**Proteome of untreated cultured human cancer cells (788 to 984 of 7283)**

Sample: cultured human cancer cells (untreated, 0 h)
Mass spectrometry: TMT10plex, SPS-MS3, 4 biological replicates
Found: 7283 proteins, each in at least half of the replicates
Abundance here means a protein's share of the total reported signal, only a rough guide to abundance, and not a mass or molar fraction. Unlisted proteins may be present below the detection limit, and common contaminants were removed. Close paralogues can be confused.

788. PRPSAP2 – Phosphoribosyl pyrophosphate synthase-associated protein 2; 0.025%
789. GSTO1 – Glutathione S-transferase omega-1; 0.025%
790. SDHA – Succinate dehydrogenase [ubiquinone] flavoprotein subunit, mitochondrial; 0.025%
791. BPTF – Nucleosome-remodeling factor subunit BPTF; 0.025%
792. FAM98A – Protein FAM98A; 0.025%
793. LARP7 – La-related protein 7; 0.025%
794. PTPN23 – Tyrosine-protein phosphatase non-receptor type 23; 0.025%
795. TFAM – Transcription factor A, mitochondrial; 0.025%
796. PTGES3 – Prostaglandin E synthase 3; 0.025%
797. CNOT1 – CCR4-NOT transcription complex subunit 1; 0.025%
798. RCN1 – Reticulocalbin-1; 0.025%
799. STOML2 – Stomatin-like protein 2, mitochondrial; 0.025%
800. CAPZA2 – F-actin-capping protein subunit alpha-2; 0.025%
801. PSMD6 – 26S proteasome non-ATPase regulatory subunit 6; 0.025%
802. TXNRD1 – Thioredoxin reductase 1, cytoplasmic; 0.025%
803. EXOSC7 – Exosome complex component RRP42; 0.025%
804. OXCT1 – Succinyl-CoA:3-ketoacid coenzyme A transferase 1, mitochondrial; 0.025%
805. INA – Alpha-internexin; 0.024%
806. RACK1 – Small ribosomal subunit protein RACK1; 0.024%
807. ALDH1B1 – Aldehyde dehydrogenase X, mitochondrial; 0.024%
808. MANF – Mesencephalic astrocyte-derived neurotrophic factor; 0.024%
809. CCDC50 – Coiled-coil domain-containing protein 50; 0.024%
810. GNL3 – Guanine nucleotide-binding protein-like 3; 0.024%
811. RBM3 – RNA-binding protein 3; 0.024%
812. EIF4G3 – Eukaryotic translation initiation factor 4 gamma 3; 0.024%
813. PRKAR2A – cAMP-dependent protein kinase type II-alpha regulatory subunit; 0.024%
814. TES – Testin; 0.024%
815. RNF214 – RING finger protein 214; 0.024%
816. MAP2K2 – Dual specificity mitogen-activated protein kinase kinase 2; 0.024%
817. HSPE1 – 10 kDa heat shock protein, mitochondrial; 0.024%
818. RALY – RNA-binding protein Raly; 0.024%
819. HDAC1 – Histone deacetylase 1; 0.024%
820. NDUFA9 – NADH dehydrogenase [ubiquinone] 1 alpha subcomplex subunit 9, mitochondrial; 0.024%
821. SRPRA – Signal recognition particle receptor subunit alpha; 0.024%
822. AP3D1 – AP-3 complex subunit delta-1; 0.024%
823. METTL3 – N(6)-adenosine-methyltransferase catalytic subunit METTL3; 0.024%
824. CHD3 – Chromodomain-helicase-DNA-binding protein 3; 0.024%
825. RTF1 – RNA polymerase-associated protein RTF1 homolog; 0.024%
826. UBR4 – E3 ubiquitin-protein ligase UBR4; 0.024%
827. THOC2 – THO complex subunit 2; 0.024%
828. MTAP – S-methyl-5'-thioadenosine phosphorylase; 0.024%
829. BRD4 – Bromodomain-containing protein 4; 0.024%
830. SCRN1 – Secernin-1; 0.024%
831. PICALM – Phosphatidylinositol-binding clathrin assembly protein; 0.024%
832. PNPT1 – Polyribonucleotide nucleotidyltransferase 1, mitochondrial; 0.024%
833. PBRM1 – Protein polybromo-1; 0.024%
834. NEDD8 – NEDD8 ubiquitin like modifier; 0.024%
835. BLMH – Bleomycin hydrolase; 0.024%
836. UBA6 – Ubiquitin-like modifier-activating enzyme 6; 0.024%
837. VASP – Vasodilator-stimulated phosphoprotein; 0.024%
838. UPF1 – Regulator of nonsense transcripts 1; 0.024%
839. NUP54 – Nucleoporin p54; 0.024%
840. UBE2I – Ubiquitin conjugating enzyme E2 I; 0.024%
841. SH3GL1 – Endophilin-A2; 0.024%
842. ACTR3 – Actin-related protein 3; 0.024%
843. ARHGEF2 – Rho guanine nucleotide exchange factor 2; 0.024%
844. GRHPR – Glyoxylate reductase/hydroxypyruvate reductase; 0.023%
845. ERP29 – Endoplasmic reticulum resident protein 29; 0.023%
846. RPSA – Small ribosomal subunit protein uS2; 0.023%
847. AKAP12 – A-kinase anchor protein 12; 0.023%
848. PSMD13 – 26S proteasome non-ATPase regulatory subunit 13; 0.023%
849. RNF40 – E3 ubiquitin-protein ligase BRE1B; 0.023%
850. ACADVL – Very long-chain specific acyl-CoA dehydrogenase, mitochondrial; 0.023%
851. NUDT5 – ADP-sugar pyrophosphatase; 0.023%
852. KNOP1 – Lysine-rich nucleolar protein 1; 0.023%
853. UBA2 – SUMO-activating enzyme subunit 2; 0.023%
854. EIF3G – Eukaryotic translation initiation factor 3 subunit G; 0.023%
855. SNRPF – Small nuclear ribonucleoprotein F; 0.023%
856. NDUFS3 – NADH dehydrogenase [ubiquinone] iron-sulfur protein 3, mitochondrial; 0.023%
857. RNMT – mRNA cap guanine-N(7) methyltransferase; 0.023%
858. SCFD1 – Sec1 family domain-containing protein 1; 0.023%
859. BMS1 – Ribosome biogenesis protein BMS1 homolog; 0.023%
860. KIF4A – Chromosome-associated kinesin KIF4A; 0.023%
861. ERC1 – ELKS/Rab6-interacting/CAST family member 1; 0.023%
862. MAGED2 – Melanoma-associated antigen D2; 0.023%
863. RBM22 – Pre-mRNA-splicing factor RBM22; 0.023%
864. IRF2BP1 – Interferon regulatory factor 2-binding protein 1; 0.023%
865. PGM1 – Phosphoglucomutase-1; 0.023%
866. EPB41L2 – Band 4.1-like protein 2; 0.023%
867. NQO1 – NAD(P)H dehydrogenase [quinone] 1; 0.023%
868. PITRM1 – Presequence protease, mitochondrial; 0.023%
869. ALDH2 – Aldehyde dehydrogenase, mitochondrial; 0.023%
870. YARS2 – Tyrosine--tRNA ligase, mitochondrial; 0.023%
871. CLIC1 – Chloride intracellular channel protein 1; 0.023%
872. RNPEP – Aminopeptidase B; 0.023%
873. GSTK1 – Glutathione S-transferase kappa 1; 0.023%
874. LIG3 – DNA ligase 3; 0.023%
875. OGDH – 2-oxoglutarate dehydrogenase complex component E1; 0.023%
876. UBE2V1 – Ubiquitin-conjugating enzyme E2 variant 1; 0.023%
877. ARHGEF11 – Rho guanine nucleotide exchange factor 11; 0.023%
878. DHX36 – ATP-dependent DNA/RNA helicase DHX36; 0.023%
879. DCAF13 – DDB1- and CUL4-associated factor 13; 0.023%
880. CLPX – ATP-dependent clpX-like chaperone, mitochondrial; 0.023%
881. DFFA – DNA fragmentation factor subunit alpha; 0.023%
882. EDC3 – Enhancer of mRNA-decapping protein 3; 0.023%
883. RPS10 – Small ribosomal subunit protein eS10; 0.022%
884. ATP2A2 – Sarcoplasmic/endoplasmic reticulum calcium ATPase 2; 0.022%
885. CTSD – Cathepsin D; 0.022%
886. IDI1 – Isopentenyl-diphosphate Delta-isomerase 1; 0.022%
887. LYPLA2 – Acyl-protein thioesterase 2; 0.022%
888. RSU1 – Ras suppressor protein 1; 0.022%
889. IGF2R – Cation-independent mannose-6-phosphate receptor; 0.022%
890. UBE2O – (E3-independent) E2 ubiquitin-conjugating enzyme; 0.022%
891. PPHLN1 – Periphilin-1; 0.022%
892. ALDH7A1 – Alpha-aminoadipic semialdehyde dehydrogenase; 0.022%
893. CDK2 – Cyclin-dependent kinase 2; 0.022%
894. EIF3E – Eukaryotic translation initiation factor 3 subunit E; 0.022%
895. DNAJC10 – DnaJ homolog subfamily C member 10; 0.022%
896. SHC1 – SHC-transforming protein 1; 0.022%
897. ME2 – NAD-dependent malic enzyme, mitochondrial; 0.022%
898. MRPS9 – Small ribosomal subunit protein uS9m; 0.022%
899. TXNDC12 – Thioredoxin domain-containing protein 12; 0.022%
900. EIF3D – Eukaryotic translation initiation factor 3 subunit D; 0.022%
901. MTDH – Protein LYRIC; 0.022%
902. MPHOSPH10 – U3 small nucleolar ribonucleoprotein protein MPP10; 0.022%
903. PSMC1 – 26S proteasome regulatory subunit 4; 0.022%
904. SPAG7 – Sperm-associated antigen 7; 0.022%
905. KIF1A – Kinesin-like protein KIF1A; 0.022%
906. DIAPH1 – Protein diaphanous homolog 1; 0.022%
907. GIGYF2 – GRB10-interacting GYF protein 2; 0.022%
908. ATP2B1 – Plasma membrane calcium-transporting ATPase 1; 0.022%
909. ELAVL1 – ELAV-like protein 1; 0.022%
910. RPL14 – Large ribosomal subunit protein eL14; 0.022%
911. LRRC59 – Leucine-rich repeat-containing protein 59; 0.022%
912. PHF3 – PHD finger protein 3; 0.022%
913. GFM1 – Elongation factor G, mitochondrial; 0.022%
914. PSMD5 – 26S proteasome non-ATPase regulatory subunit 5; 0.022%
915. SMARCC2 – SWI/SNF related BAF chromatin remodeling complex subunit C2; 0.022%
916. RPS8 – Small ribosomal subunit protein eS8; 0.022%
917. IVD – Isovaleryl-CoA dehydrogenase, mitochondrial; 0.022%
918. AFG2A – ATPase family gene 2 protein homolog A; 0.022%
919. CLIP1 – CAP-Gly domain-containing linker protein 1; 0.022%
920. KIF15 – Kinesin-like protein KIF15; 0.022%
921. JPT2 – Jupiter microtubule associated homolog 2; 0.022%
922. SCAF4 – SR-related and CTD-associated factor 4; 0.022%
923. PFN2 – Profilin; 0.022%
924. DICER1 – Endoribonuclease Dicer; 0.022%
925. GPT2 – Alanine aminotransferase 2; 0.022%
926. IDH3A – Isocitrate dehydrogenase [NAD] subunit alpha, mitochondrial; 0.022%
927. MAP4K4 – non-specific serine/threonine protein kinase; 0.021%
928. LUZP1 – Leucine zipper protein 1; 0.021%
929. POLR3B – DNA-directed RNA polymerase III subunit RPC2; 0.021%
930. DBNL – Drebrin-like protein; 0.021%
931. UTRN – Utrophin; 0.021%
932. ARHGAP35 – Rho GTPase-activating protein 35; 0.021%
933. MARS1 – Methionine--tRNA ligase, cytoplasmic; 0.021%
934. BPNT1 – 3'(2'),5'-bisphosphate nucleotidase 1; 0.021%
935. PRMT5 – Protein arginine N-methyltransferase 5; 0.021%
936. CNP – 2',3'-cyclic-nucleotide 3'-phosphodiesterase; 0.021%
937. DNAJC9 – DnaJ homolog subfamily C member 9; 0.021%
938. GRPEL1 – GrpE protein homolog 1, mitochondrial; 0.021%
939. HMBS – Porphobilinogen deaminase; 0.021%
940. PSMD14 – 26S proteasome non-ATPase regulatory subunit 14; 0.021%
941. UCHL5 – Ubiquitin carboxyl-terminal hydrolase; 0.021%
942. GDI2 – Rab GDP dissociation inhibitor beta; 0.021%
943. API5 – Apoptosis inhibitor 5; 0.021%
944. OSBP – Oxysterol-binding protein 1; 0.021%
945. LIG1 – DNA ligase 1; 0.021%
946. H0YHG0 – DnaJ homolog subfamily C member 14; 0.021%
947. FLII – Protein flightless-1 homolog; 0.021%
948. ANKLE2 – Ankyrin repeat and LEM domain-containing protein 2; 0.021%
949. PUS1 – Pseudouridylate synthase 1 homolog; 0.021%
950. ZNF598 – E3 ubiquitin-protein ligase ZNF598; 0.021%
951. ARGLU1 – Arginine and glutamate-rich protein 1; 0.021%
952. PDHA1 – Pyruvate dehydrogenase E1 component subunit alpha, somatic form, mitochondrial; 0.021%
953. PUM1 – Pumilio homolog 1; 0.021%
954. TLN2 – Talin-2; 0.021%
955. NAE1 – NEDD8-activating enzyme E1 regulatory subunit; 0.021%
956. WDR55 – WD repeat-containing protein 55; 0.021%
957. CLASP2 – CLIP-associating protein 1; 0.021%
958. RPP38 – Ribonuclease P protein subunit p38; 0.021%
959. PPP1R9B – Neurabin-2; 0.021%
960. TSG101 – Tumor susceptibility gene 101 protein; 0.021%
961. KIF11 – Kinesin-like protein KIF11; 0.021%
962. CRTAP – Cartilage-associated protein; 0.021%
963. ISYNA1 – Inositol-3-phosphate synthase 1; 0.021%
964. RPAP3 – RNA polymerase II-associated protein 3; 0.021%
965. TECR – Very-long-chain enoyl-CoA reductase; 0.021%
966. NOL6 – Nucleolar protein 6; 0.021%
967. STAU1 – Double-stranded RNA-binding protein Staufen homolog 1; 0.021%
968. ZC3H4 – Zinc finger CCCH domain-containing protein 4; 0.021%
969. CTR9 – RNA polymerase-associated protein CTR9 homolog; 0.021%
970. SPEN – Msx2-interacting protein; 0.021%
971. SVIL – Supervillin; 0.021%
972. DIS3L2 – DIS3-like exonuclease 2; 0.021%
973. DNAJC3 – DnaJ homolog subfamily C member 3; 0.021%
974. CFH – Complement factor H; 0.021%
975. PACSIN2 – Protein kinase C and casein kinase substrate in neurons protein 2; 0.021%
976. DHX37 – Probable ATP-dependent RNA helicase DHX37; 0.021%
977. NEMF – Ribosome quality control complex subunit NEMF; 0.02%
978. GBP1 – Guanylate-binding protein 1; 0.02%
979. CNOT3 – CCR4-NOT transcription complex subunit 3; 0.02%
980. LPP – Lipoma-preferred partner; 0.02%
981. UBE2M – NEDD8-conjugating enzyme Ubc12; 0.02%
982. PDIA6 – Protein disulfide-isomerase A6; 0.02%
983. POLR2C – DNA-directed RNA polymerase II subunit RPB3; 0.02%
984. EIF4A3 – Eukaryotic initiation factor 4A-III; 0.02%